== TGGT1_202620 – Transmembrane protein, Toxoplasma gondii [transcript=TGGT1_202620-t26_1] ==

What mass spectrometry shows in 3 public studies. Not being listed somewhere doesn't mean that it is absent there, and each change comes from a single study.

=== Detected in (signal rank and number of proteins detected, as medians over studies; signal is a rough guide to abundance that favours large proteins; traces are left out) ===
* cultured cells	no. 1500 of 2600 (1 study)
* tachyzoites	no. 2700 of 4800 (2 studies, 2400 to 3100)

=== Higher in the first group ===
* Toxoplasma gondii GT1 tachyzoites purified from infected human foreskin fibroblast cultures | iron depletion (deferoxamine) vs control | 1.8-fold (n=3)